## Danio rerio acat2 Acat2 protein

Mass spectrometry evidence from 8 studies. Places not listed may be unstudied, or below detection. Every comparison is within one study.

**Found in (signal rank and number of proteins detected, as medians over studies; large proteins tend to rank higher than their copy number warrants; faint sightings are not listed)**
- PAC2 cells [#390 of 6400 (1 study)]
- liver [#500 of 3000 (2 studies, 410 to 580)]
- eye [#800 of 2700 (1 study)]
- sperm [#1400 of 4700 (1 study)]
- larva [#1900 of 6000 (1 study)]
- atrium [#2400 of 5300 (1 study)]
- larval trunk [#2800 of 6800 (1 study)]
- ventricle [#2800 of 5000 (1 study)]

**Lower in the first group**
- day 28 (late stationary phase) vs day 4 (early exponential phase) — zebrafish PAC2 embryonic cell line cultured cells — 1.6-fold (n=3)